tom20, Mitochondrial import receptor subunit tom20, Neurospora crassa

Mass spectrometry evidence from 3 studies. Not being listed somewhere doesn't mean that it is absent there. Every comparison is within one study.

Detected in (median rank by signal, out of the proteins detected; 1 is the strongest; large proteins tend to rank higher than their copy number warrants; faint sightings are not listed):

cultured cells | no. 970 of 3200 (2 studies, 800 to 1100)
conidia | no. 1200 of 3600 (1 study)
mycelium | no. 1500 of 3600 (1 study)